EEF1B – Elongation factor 1-beta in Oryctolagus cuniculus

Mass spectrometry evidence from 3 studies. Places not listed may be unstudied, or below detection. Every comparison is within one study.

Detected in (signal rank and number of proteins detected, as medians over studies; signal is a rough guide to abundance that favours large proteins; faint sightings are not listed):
• adipose-derived mesenchymal stem cells [no. 440 of 1800 (1 study)]
• heart left ventricle [no. 740 of 4300 (1 study)]

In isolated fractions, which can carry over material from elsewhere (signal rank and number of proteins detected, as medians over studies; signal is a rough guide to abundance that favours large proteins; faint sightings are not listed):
• brain, extracellular vesicles [no. 310 of 1600 (1 study)]